## Whole-cell proteome of untreated human U251 glioblastoma cells (rows 1–341 of 7857)

U251 is a widely used human glioblastoma cell line. These cells were collected at day 0, before any exposure to temozolomide, the alkylating drug used as standard chemotherapy for glioblastoma. They are the starting population of a model in which continuous drug exposure produces a resistant population within about three weeks. Whole-cell protein extracts were analysed by label-free data-independent mass spectrometry.

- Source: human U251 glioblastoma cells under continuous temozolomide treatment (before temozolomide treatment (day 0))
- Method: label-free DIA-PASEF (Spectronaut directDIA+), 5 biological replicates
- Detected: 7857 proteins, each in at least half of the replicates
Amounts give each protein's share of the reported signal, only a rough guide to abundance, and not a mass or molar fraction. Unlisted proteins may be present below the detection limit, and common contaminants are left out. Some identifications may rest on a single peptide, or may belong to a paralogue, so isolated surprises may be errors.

| Rank | Symbol | Name | Share (%) |
| --- | --- | --- | --- |
| 1 | H4C1 | Histone H4 | 1.8 |
| 2 | H3-3A | Histone H3.3 | 1.7 |
| 3 | ACTB | Actin, cytoplasmic 1 | 1.7 |
| 4 | HSP90AB1 | Heat shock protein HSP 90-beta | 1 |
| 5 | VIM | Vimentin | 0.91 |
| 6 | TUBB4B | Tubulin beta-4B chain | 0.88 |
| 7 | H2BC12/H2BC12L/H2BC5/… | Histone H2B type 1-K | 0.86 |
| 8 | EEF1A1 | Elongation factor 1-alpha 1 | 0.86 |
| 9 | H2AC11/H2AC7/H2AC20/… | Histone H2A type 1 | 0.85 |
| 10 | PKM | Pyruvate kinase PKM | 0.82 |
| 11 | H1-4 | Histone H1.4 | 0.69 |
| 12 | ANXA1 | Annexin A1 | 0.64 |
| 13 | GAPDH | Glyceraldehyde-3-phosphate dehydrogenase | 0.62 |
| 14 | H1-5 | Histone H1.5 | 0.56 |
| 15 | RAN | GTP-binding nuclear protein Ran | 0.55 |
| 16 | HSPA1A/HSPA1B | Heat shock 70 kDa protein 1A | 0.54 |
| 17 | PFN1 | Profilin-1 | 0.54 |
| 18 | ANXA2 | Annexin A2 | 0.53 |
| 19 | PRDX1 | Peroxiredoxin-1 | 0.53 |
| 20 | HSPE1 | 10 kDa heat shock protein, mitochondrial | 0.52 |
| 21 | ALDOA | Fructose-bisphosphate aldolase A | 0.48 |
| 22 | TUBA1B | Tubulin alpha-1B chain | 0.46 |
| 23 | HNRNPA2B1 | Heterogeneous nuclear ribonucleoproteins A2/B1 | 0.46 |
| 24 | RPS8 | Small ribosomal subunit protein eS8 | 0.43 |
| 25 | HSPD1 | 60 kDa heat shock protein, mitochondrial | 0.41 |
| 26 | HSP90AA1 | Heat shock protein HSP 90-alpha | 0.38 |
| 27 | TPI1 | Triosephosphate isomerase | 0.37 |
| 28 | ENO1 | Alpha-enolase | 0.36 |
| 29 | ACTN4 | Alpha-actinin-4 | 0.34 |
| 30 | HNRNPK | Heterogeneous nuclear ribonucleoprotein K | 0.34 |
| 31 | RACK1 | Small ribosomal subunit protein RACK1 | 0.34 |
| 32 | LDHB | L-lactate dehydrogenase B chain | 0.33 |
| 33 | RPS25 | Small ribosomal subunit protein eS25 | 0.33 |
| 34 | S100A6 | Protein S100-A6 | 0.32 |
| 35 | TUBB | Tubulin beta chain | 0.31 |
| 36 | RPL7A | Large ribosomal subunit protein eL8 | 0.31 |
| 37 | NME2 | Nucleoside diphosphate kinase B | 0.3 |
| 38 | HNRNPC | Heterogeneous nuclear ribonucleoproteins C1/C2 | 0.3 |
| 39 | EEF2 | Elongation factor 2 | 0.29 |
| 40 | RPS27A | Ubiquitin-ribosomal protein eS31 fusion protein | 0.29 |
| 41 | PDIA3 | Protein disulfide-isomerase A3 | 0.28 |
| 42 | TKT | Transketolase | 0.28 |
| 43 | RPSA | Small ribosomal subunit protein uS2 | 0.27 |
| 44 | RPL6 | Large ribosomal subunit protein eL6 | 0.26 |
| 45 | RPL13 | Large ribosomal subunit protein eL13 | 0.26 |
| 46 | FLNA | Filamin-A | 0.25 |
| 47 | RPS15A | Small ribosomal subunit protein uS8 | 0.25 |
| 48 | RPL13A | Large ribosomal subunit protein uL13 | 0.25 |
| 49 | SLC25A5 | ADP/ATP translocase 2 | 0.25 |
| 50 | PAICS | Bifunctional phosphoribosylaminoimidazole carboxylase/phosphoribosylaminoimidazole succinocarboxamide synthetase | 0.24 |
| 51 | KIF1C | Kinesin-like protein KIF1C | 0.24 |
| 52 | PALD1 | Paladin | 0.24 |
| 53 | H2BC20P/H2BC19P | Putative histone H2B type 2-C | 0.23 |
| 54 | RPS3 | Small ribosomal subunit protein uS3 | 0.23 |
| 55 | RPS9 | Small ribosomal subunit protein uS4 | 0.23 |
| 56 | MYH9 | Myosin-9 | 0.23 |
| 57 | CCT4 | T-complex protein 1 subunit delta | 0.22 |
| 58 | EFTUD2 | 116 kDa U5 small nuclear ribonucleoprotein component | 0.22 |
| 59 | XRCC6 | X-ray repair cross-complementing protein 6 | 0.22 |
| 60 | PHGDH | D-3-phosphoglycerate dehydrogenase | 0.21 |
| 61 | PPIA | Peptidyl-prolyl cis-trans isomerase A | 0.21 |
| 62 | NCL | Nucleolin | 0.21 |
| 63 | FASN | Fatty acid synthase | 0.21 |
| 64 | YWHAE | 14-3-3 protein epsilon | 0.21 |
| 65 | HSPA8 | Heat shock cognate 71 kDa protein | 0.2 |
| 66 | GPI | Glucose-6-phosphate isomerase | 0.2 |
| 67 | YWHAZ | 14-3-3 protein zeta/delta | 0.2 |
| 68 | RPL15 | Large ribosomal subunit protein eL15 | 0.2 |
| 69 | NONO | Non-POU domain-containing octamer-binding protein | 0.19 |
| 70 | TCP1 | T-complex protein 1 subunit alpha | 0.19 |
| 71 | EIF4A1 | Eukaryotic initiation factor 4A-I | 0.19 |
| 72 | PCBP2 | Poly(rC)-binding protein 2 | 0.19 |
| 73 | PGAM1 | Phosphoglycerate mutase 1 | 0.19 |
| 74 | SLC25A3 | Solute carrier family 25 member 3 | 0.18 |
| 75 | RPS18 | Small ribosomal subunit protein uS13 | 0.18 |
| 76 | RPS16 | Small ribosomal subunit protein uS9 | 0.18 |
| 77 | RPL22 | Large ribosomal subunit protein eL22 | 0.17 |
| 78 | TRIM28 | Transcription intermediary factor 1-beta | 0.17 |
| 79 | HSP90B1 | Endoplasmin | 0.16 |
| 80 | DDX5 | Probable ATP-dependent RNA helicase DDX5 | 0.16 |
| 81 | EEF1G | Elongation factor 1-gamma | 0.16 |
| 82 | RPL3 | Large ribosomal subunit protein uL3 | 0.16 |
| 83 | PDIA6 | Protein disulfide-isomerase A6 | 0.16 |
| 84 | ATP5F1B | ATP synthase F(1) complex subunit beta, mitochondrial | 0.16 |
| 85 | YWHAQ | 14-3-3 protein theta | 0.16 |
| 86 | RPS14 | Small ribosomal subunit protein uS11 | 0.16 |
| 87 | FSCN1 | Fascin | 0.16 |
| 88 | HNRNPH1 | Heterogeneous nuclear ribonucleoprotein H | 0.16 |
| 89 | CCT2 | T-complex protein 1 subunit beta | 0.16 |
| 90 | MSN | Moesin | 0.16 |
| 91 | RPL34 | Large ribosomal subunit protein eL34 | 0.16 |
| 92 | PHB1 | Prohibitin 1 | 0.16 |
| 93 | CCT8 | T-complex protein 1 subunit theta | 0.15 |
| 94 | VDAC2 | Non-selective voltage-gated ion channel VDAC2 | 0.15 |
| 95 | PGD | 6-phosphogluconate dehydrogenase, decarboxylating | 0.15 |
| 96 | RPS6 | Small ribosomal subunit protein eS6 | 0.15 |
| 97 | EEF1D | Elongation factor 1-delta | 0.15 |
| 98 | RPS3A | Small ribosomal subunit protein eS1 | 0.15 |
| 99 | HSPA5 | Endoplasmic reticulum chaperone BiP | 0.15 |
| 100 | GSTP1 | Glutathione S-transferase P | 0.15 |
| 101 | RPL11 | Large ribosomal subunit protein uL5 | 0.15 |
| 102 | RPLP0 | Large ribosomal subunit protein uL10 | 0.15 |
| 103 | CFL1 | Cofilin-1 | 0.15 |
| 104 | HNRNPA1 | Heterogeneous nuclear ribonucleoprotein A1 | 0.14 |
| 105 | HINT1 | Adenosine 5'-monophosphoramidase HINT1 | 0.14 |
| 106 | PGK1 | Phosphoglycerate kinase 1 | 0.14 |
| 107 | MDH1 | Malate dehydrogenase, cytoplasmic | 0.14 |
| 108 | HSPA9 | Stress-70 protein, mitochondrial | 0.14 |
| 109 | HNRNPD | Heterogeneous nuclear ribonucleoprotein D0 | 0.14 |
| 110 | NQO1 | NAD(P)H dehydrogenase [quinone] 1 | 0.14 |
| 111 | ATP5F1A | ATP synthase F(1) complex subunit alpha, mitochondrial | 0.14 |
| 112 | VCP | Transitional endoplasmic reticulum ATPase | 0.13 |
| 113 | RPL23A | Large ribosomal subunit protein uL23 | 0.13 |
| 114 | STIP1 | Stress-induced-phosphoprotein 1 | 0.13 |
| 115 | RPL18 | Large ribosomal subunit protein eL18 | 0.13 |
| 116 | HSPB1 | Heat shock protein beta-1 | 0.13 |
| 117 | RPL35 | Large ribosomal subunit protein uL29 | 0.13 |
| 118 | AHCY | Adenosylhomocysteinase | 0.13 |
| 119 | RPL7 | Large ribosomal subunit protein uL30 | 0.13 |
| 120 | LMNB1 | Lamin-B1 | 0.12 |
| 121 | COTL1 | Coactosin-like protein | 0.12 |
| 122 | RPS27L | Ribosomal protein eS27-like | 0.12 |
| 123 | MYL6B | Myosin light chain 6B | 0.12 |
| 124 | RPL39/RPL39P5 | Large ribosomal subunit protein eL39 | 0.12 |
| 125 | AKR1B1 | Aldo-keto reductase family 1 member B1 | 0.12 |
| 126 | RPN1 | Dolichyl-diphosphooligosaccharide--protein glycosyltransferase subunit 1 | 0.12 |
| 127 | ANXA5 | Annexin A5 | 0.12 |
| 128 | RDX | Radixin | 0.12 |
| 129 | UCHL1 | Ubiquitin carboxyl-terminal hydrolase isozyme L1 | 0.12 |
| 130 | RPS4X | Small ribosomal subunit protein eS4, X isoform | 0.12 |
| 131 | LMNA | Prelamin-A/C | 0.12 |
| 132 | RPS13 | Small ribosomal subunit protein uS15 | 0.12 |
| 133 | G6PD | Glucose-6-phosphate 1-dehydrogenase | 0.12 |
| 134 | VDAC1 | Non-selective voltage-gated ion channel VDAC1 | 0.12 |
| 135 | CLTC | Clathrin heavy chain 1 | 0.12 |
| 136 | SHMT2 | Serine hydroxymethyltransferase, mitochondrial | 0.12 |
| 137 | SMS | Spermine synthase | 0.12 |
| 138 | RPL18A | Large ribosomal subunit protein eL20 | 0.12 |
| 139 | RPLP2 | Large ribosomal subunit protein P2 | 0.12 |
| 140 | ARF3/ARF1 | ADP-ribosylation factor 3 | 0.11 |
| 141 | UBA1 | Ubiquitin-like modifier-activating enzyme 1 | 0.11 |
| 142 | PDIA4 | Protein disulfide-isomerase A4 | 0.11 |
| 143 | VCL | Vinculin | 0.11 |
| 144 | HNRNPAB | Heterogeneous nuclear ribonucleoprotein A/B | 0.11 |
| 145 | RPL17 | Large ribosomal subunit protein uL22 | 0.11 |
| 146 | SRSF3 | Serine/arginine-rich splicing factor 3 | 0.11 |
| 147 | P4HB | Protein disulfide-isomerase | 0.11 |
| 148 | EZR | Ezrin | 0.11 |
| 149 | RPS19 | Small ribosomal subunit protein eS19 | 0.11 |
| 150 | SRSF1 | Serine/arginine-rich splicing factor 1 | 0.11 |
| 151 | RPL8 | Large ribosomal subunit protein uL2 | 0.11 |
| 152 | RPL10A | Large ribosomal subunit protein uL1 | 0.11 |
| 153 | STMN1 | Stathmin | 0.11 |
| 154 | H3-7 | Histone H3-7 | 0.11 |
| 155 | PSMA5 | Proteasome subunit alpha type-5 | 0.11 |
| 156 | CS | Citrate synthase, mitochondrial | 0.11 |
| 157 | ATP1A1 | Sodium/potassium-transporting ATPase subunit alpha-1 | 0.11 |
| 158 | SYNCRIP | Heterogeneous nuclear ribonucleoprotein Q | 0.11 |
| 159 | CTSD | Cathepsin D | 0.11 |
| 160 | TMSB4X | Thymosin beta-4 | 0.1 |
| 161 | GANAB | Neutral alpha-glucosidase AB | 0.1 |
| 162 | ACLY | ATP-citrate synthase | 0.1 |
| 163 | HNRNPU | Heterogeneous nuclear ribonucleoprotein U | 0.1 |
| 164 | MDH2 | Malate dehydrogenase, mitochondrial | 0.1 |
| 165 | RPL35A | Large ribosomal subunit protein eL33 | 0.1 |
| 166 | DHX9 | ATP-dependent RNA helicase A | 0.1 |
| 167 | RBMX | RNA-binding motif protein, X chromosome | 0.1 |
| 168 | RPS26/RPS26P11 | Small ribosomal subunit protein eS26 | 0.1 |
| 169 | TUFM | Elongation factor Tu, mitochondrial | 0.099 |
| 170 | TPM2 | Tropomyosin beta chain | 0.099 |
| 171 | TALDO1 | Transaldolase | 0.099 |
| 172 | PSMA7 | Proteasome subunit alpha type-7 | 0.098 |
| 173 | PEBP1 | Phosphatidylethanolamine-binding protein 1 | 0.098 |
| 174 | RPS11 | Small ribosomal subunit protein uS17 | 0.097 |
| 175 | PABPC1 | Polyadenylate-binding protein 1 | 0.096 |
| 176 | ILF3 | Interleukin enhancer-binding factor 3 | 0.095 |
| 177 | GNAI2 | Guanine nucleotide-binding protein G(i) subunit alpha-2 | 0.095 |
| 178 | PCNA | Proliferating cell nuclear antigen | 0.095 |
| 179 | RPS10 | Small ribosomal subunit protein eS10 | 0.094 |
| 180 | PPIB | Peptidyl-prolyl cis-trans isomerase B | 0.094 |
| 181 | MTHFD1 | C-1-tetrahydrofolate synthase, cytoplasmic | 0.093 |
| 182 | FUS | RNA-binding protein FUS | 0.093 |
| 183 | SRSF6 | Serine/arginine-rich splicing factor 6 | 0.092 |
| 184 | RAB11B | Ras-related protein Rab-11B | 0.092 |
| 185 | SFPQ | Splicing factor, proline- and glutamine-rich | 0.092 |
| 186 | NACA | Nascent polypeptide-associated complex subunit alpha, muscle-specific form | 0.092 |
| 187 | PRDX4 | Peroxiredoxin-4 | 0.091 |
| 188 | DPYSL3 | Dihydropyrimidinase-related protein 3 | 0.091 |
| 189 | CLTCL1 | Clathrin heavy chain 2 | 0.09 |
| 190 | TRIM16 | Tripartite motif-containing protein 16 | 0.09 |
| 191 | ST13 | Hsc70-interacting protein | 0.089 |
| 192 | HSP90AA4P | Putative heat shock protein HSP 90-alpha A4 | 0.089 |
| 193 | PA2G4 | Proliferation-associated protein 2G4 | 0.088 |
| 194 | RPL4 | Large ribosomal subunit protein uL4 | 0.088 |
| 195 | RPL31 | Large ribosomal subunit protein eL31 | 0.088 |
| 196 | LRRC59 | Leucine-rich repeat-containing protein 59 | 0.088 |
| 197 | RTN4 | Reticulon-4 | 0.088 |
| 198 | PTMS | Parathymosin | 0.087 |
| 199 | OLA1 | Obg-like ATPase 1 | 0.087 |
| 200 | PRKDC | DNA-dependent protein kinase catalytic subunit | 0.086 |
| 201 | TXN | Thioredoxin | 0.086 |
| 202 | SND1 | Staphylococcal nuclease domain-containing protein 1 | 0.085 |
| 203 | FABP7 | Fatty acid-binding protein, brain | 0.085 |
| 204 | CAST | Calpastatin | 0.085 |
| 205 | CLIC1 | Chloride intracellular channel protein 1 | 0.085 |
| 206 | DARS1 | Aspartate--tRNA ligase, cytoplasmic | 0.085 |
| 207 | WDR1 | WD repeat-containing protein 1 | 0.085 |
| 208 | CALU | Calumenin | 0.085 |
| 209 | RPL27 | Large ribosomal subunit protein eL27 | 0.084 |
| 210 | OAT | Ornithine aminotransferase, mitochondrial | 0.084 |
| 211 | RPL29 | Large ribosomal subunit protein eL29 | 0.083 |
| 212 | YWHAG | 14-3-3 protein gamma | 0.083 |
| 213 | GDI2 | Rab GDP dissociation inhibitor beta | 0.083 |
| 214 | PARK7 | Parkinson disease protein 7 | 0.082 |
| 215 | GOT2 | Aspartate aminotransferase, mitochondrial | 0.082 |
| 216 | RPS5 | Small ribosomal subunit protein uS7 | 0.082 |
| 217 | HNRNPF | Heterogeneous nuclear ribonucleoprotein F | 0.081 |
| 218 | SRSF7 | Serine/arginine-rich splicing factor 7 | 0.081 |
| 219 | RPL19 | Large ribosomal subunit protein eL19 | 0.08 |
| 220 | SSBP1 | Single-stranded DNA-binding protein, mitochondrial | 0.08 |
| 221 | RPS20 | Small ribosomal subunit protein uS10 | 0.08 |
| 222 | LASP1 | LIM and SH3 domain protein 1 | 0.079 |
| 223 | PSMD3 | 26S proteasome non-ATPase regulatory subunit 3 | 0.079 |
| 224 | PSMA6 | Proteasome subunit alpha type-6 | 0.079 |
| 225 | RUVBL2 | RuvB-like 2 | 0.079 |
| 226 | RPL26 | Large ribosomal subunit protein uL24 | 0.079 |
| 227 | DDB1 | DNA damage-binding protein 1 | 0.078 |
| 228 | MYL6 | Myosin light polypeptide 6 | 0.078 |
| 229 | DNAJA2 | DnaJ homolog subfamily A member 2 | 0.078 |
| 230 | LGALS1 | Galectin-1 | 0.078 |
| 231 | RPS23 | Small ribosomal subunit protein uS12 | 0.077 |
| 232 | NPM1 | Nucleophosmin | 0.077 |
| 233 | SET | Protein SET | 0.077 |
| 234 | CCT7 | T-complex protein 1 subunit eta | 0.077 |
| 235 | CKAP4 | Cytoskeleton-associated protein 4 | 0.077 |
| 236 | PSAT1 | Phosphoserine aminotransferase | 0.077 |
| 237 | MATR3 | Matrin-3 | 0.076 |
| 238 | TRIM6 | Tripartite motif-containing protein 6 | 0.076 |
| 239 | DDX39A | ATP-dependent RNA helicase DDX39A | 0.076 |
| 240 | RPL21 | Large ribosomal subunit protein eL21 | 0.075 |
| 241 | H1-2 | Histone H1.2 | 0.075 |
| 242 | ERP29 | Endoplasmic reticulum resident protein 29 | 0.075 |
| 243 | HNRNPM | Heterogeneous nuclear ribonucleoprotein M | 0.074 |
| 244 | TRIM34/SPINK5 | E3 ubiquitin-protein ligase TRIM34 | 0.074 |
| 245 | HSPA4 | Heat shock 70 kDa protein 4 | 0.074 |
| 246 | RAP1B | Ras-related protein Rap-1b | 0.074 |
| 247 | NUTF2 | Nuclear transport factor 2 | 0.074 |
| 248 | RPN2 | Dolichyl-diphosphooligosaccharide--protein glycosyltransferase subunit 2 | 0.073 |
| 249 | FAU | Ubiquitin-like FUBI-ribosomal protein eS30 fusion protein | 0.073 |
| 250 | VARS1 | Valine--tRNA ligase | 0.073 |
| 251 | EIF3H | Eukaryotic translation initiation factor 3 subunit H | 0.072 |
| 252 | SUMO2 | Small ubiquitin-related modifier 2 | 0.072 |
| 253 | PLEC | Plectin | 0.072 |
| 254 | DHX15 | ATP-dependent RNA helicase DHX15 | 0.072 |
| 255 | MYL12B/MYL12A | Myosin regulatory light chain 12B | 0.072 |
| 256 | RCN1 | Reticulocalbin-1 | 0.071 |
| 257 | EIF6 | Eukaryotic translation initiation factor 6 | 0.071 |
| 258 | PRKCSH | Glucosidase 2 subunit beta | 0.071 |
| 259 | PSMA1 | Proteasome subunit alpha type-1 | 0.071 |
| 260 | CAP1 | Adenylyl cyclase-associated protein 1 | 0.071 |
| 261 | RPL14 | Large ribosomal subunit protein eL14 | 0.071 |
| 262 | TRPS1 | Zinc finger transcription factor Trps1 | 0.07 |
| 263 | API5 | Apoptosis inhibitor 5 | 0.07 |
| 264 | BSG | Basigin | 0.07 |
| 265 | RPL23 | Large ribosomal subunit protein uL14 | 0.07 |
| 266 | RAB1A | Ras-related protein Rab-1A | 0.07 |
| 267 | THY1 | Thy-1 membrane glycoprotein | 0.07 |
| 268 | TMPO | Lamina-associated polypeptide 2, isoforms beta/gamma | 0.07 |
| 269 | YBX1 | Y-box-binding protein 1 | 0.069 |
| 270 | RPS7 | Small ribosomal subunit protein eS7 | 0.069 |
| 271 | NES | Nestin | 0.069 |
| 272 | RPL5 | Large ribosomal subunit protein uL18 | 0.069 |
| 273 | CCT3 | T-complex protein 1 subunit gamma | 0.069 |
| 274 | ACTBL2 | Beta-actin-like protein 2 | 0.068 |
| 275 | PARP1 | Poly [ADP-ribose] polymerase 1 | 0.068 |
| 276 | SLC3A2 | Amino acid transporter heavy chain SLC3A2 | 0.068 |
| 277 | PRDX6 | Peroxiredoxin-6 | 0.068 |
| 278 | CANX | Calnexin | 0.068 |
| 279 | H2AC4/H2AC25/H2AC6 | Histone H2A type 1-B/E | 0.067 |
| 280 | PRDX2 | Peroxiredoxin-2 | 0.067 |
| 281 | ACO2 | Aconitate hydratase, mitochondrial | 0.067 |
| 282 | RBM14 | RNA-binding protein 14 | 0.067 |
| 283 | DHCR7 | 7-dehydrocholesterol reductase | 0.067 |
| 284 | XRCC5 | X-ray repair cross-complementing protein 5 | 0.066 |
| 285 | RANBP1 | Ran-specific GTPase-activating protein | 0.066 |
| 286 | LMNB2 | Lamin-B2 | 0.066 |
| 287 | HARS1 | Histidine--tRNA ligase, cytoplasmic | 0.065 |
| 288 | TXNDC5 | Thioredoxin domain-containing protein 5 | 0.065 |
| 289 | CCT6A | T-complex protein 1 subunit zeta | 0.064 |
| 290 | C1QBP | Complement component 1 Q subcomponent-binding protein, mitochondrial | 0.064 |
| 291 | SOD1 | Superoxide dismutase [Cu-Zn] | 0.064 |
| 292 | PLP2 | Proteolipid protein 2 | 0.064 |
| 293 | ATP5PO | ATP synthase peripheral stalk subunit OSCP, mitochondrial | 0.064 |
| 294 | SUB1 | Activated RNA polymerase II transcriptional coactivator p15 | 0.064 |
| 295 | ACTA2 | Actin, aortic smooth muscle | 0.064 |
| 296 | ARHGDIA | Rho GDP-dissociation inhibitor 1 | 0.064 |
| 297 | KPNB1 | Importin subunit beta-1 | 0.064 |
| 298 | KHSRP | Far upstream element-binding protein 2 | 0.064 |
| 299 | DDX17 | Probable ATP-dependent RNA helicase DDX17 | 0.064 |
| 300 | RAB7A | Ras-related protein Rab-7a | 0.063 |
| 301 | FKBP4 | Peptidyl-prolyl cis-trans isomerase FKBP4 | 0.063 |
| 302 | MTDH | Protein LYRIC | 0.063 |
| 303 | ACAT1 | Acetyl-CoA acetyltransferase, mitochondrial | 0.063 |
| 304 | PREP | Prolyl endopeptidase | 0.063 |
| 305 | DSTN | Destrin | 0.063 |
| 306 | NHERF1 | Na(+)/H(+) exchange regulatory cofactor NHE-RF1 | 0.063 |
| 307 | PSMA4 | Proteasome subunit alpha type-4 | 0.063 |
| 308 | ARPC4 | Actin-related protein 2/3 complex subunit 4 | 0.062 |
| 309 | EIF2S1 | Eukaryotic translation initiation factor 2 subunit 1 | 0.062 |
| 310 | YWHAB | 14-3-3 protein beta/alpha | 0.062 |
| 311 | HNRNPL | Heterogeneous nuclear ribonucleoprotein L | 0.062 |
| 312 | DDX3X | ATP-dependent RNA helicase DDX3X | 0.061 |
| 313 | RPL12 | Large ribosomal subunit protein uL11 | 0.061 |
| 314 | CAPS | Calcyphosin | 0.061 |
| 315 | EIF4A3 | Eukaryotic initiation factor 4A-III | 0.061 |
| 316 | GSTO1 | Glutathione S-transferase omega-1 | 0.061 |
| 317 | SF3B3 | Splicing factor 3B subunit 3 | 0.06 |
| 318 | IMPDH2 | Inosine-5'-monophosphate dehydrogenase 2 | 0.06 |
| 319 | DNAJA1 | DnaJ homolog subfamily A member 1 | 0.06 |
| 320 | MAT2A | S-adenosylmethionine synthase isoform type-2 | 0.06 |
| 321 | UBE2V1 | Ubiquitin-conjugating enzyme E2 variant 1 | 0.06 |
| 322 | MAP4 | Microtubule-associated protein 4 | 0.06 |
| 323 | ESD | S-formylglutathione hydrolase | 0.059 |
| 324 | HSPH1 | Heat shock protein 105 kDa | 0.059 |
| 325 | PFDN2 | Prefoldin subunit 2 | 0.059 |
| 326 | AHSA1 | Activator of 90 kDa heat shock protein ATPase homolog 1 | 0.059 |
| 327 | SNRPD2 | Small nuclear ribonucleoprotein Sm D2 | 0.058 |
| 328 | MAP1B | Microtubule-associated protein 1B | 0.058 |
| 329 | ILF2 | Interleukin enhancer-binding factor 2 | 0.058 |
| 330 | NASP | Nuclear autoantigenic sperm protein | 0.058 |
| 331 | AIF1L | Allograft inflammatory factor 1-like | 0.058 |
| 332 | ANP32A | Acidic leucine-rich nuclear phosphoprotein 32 family member A | 0.058 |
| 333 | PUF60 | Poly(U)-binding-splicing factor PUF60 | 0.057 |
| 334 | SRSF2 | Serine/arginine-rich splicing factor 2 | 0.057 |
| 335 | EIF3F | Eukaryotic translation initiation factor 3 subunit F | 0.057 |
| 336 | GNB2 | Guanine nucleotide-binding protein G(I)/G(S)/G(T) subunit beta-2 | 0.056 |
| 337 | YBX3 | Y-box-binding protein 3 | 0.056 |
| 338 | UBE2H | Ubiquitin-conjugating enzyme E2 H | 0.056 |
| 339 | TLN1 | Talin-1 | 0.056 |
| 340 | TOP1 | DNA topoisomerase 1 | 0.056 |
| 341 | PSMD2 | 26S proteasome non-ATPase regulatory subunit 2 | 0.056 |

The most abundant proteins are the ones expected of a proliferating cultured cell: core histones, cytoplasmic actin, tubulins, HSP90, glycolytic enzymes and ribosomal proteins. Vimentin ranks near the top, which fits a mesenchymal-like glioma line.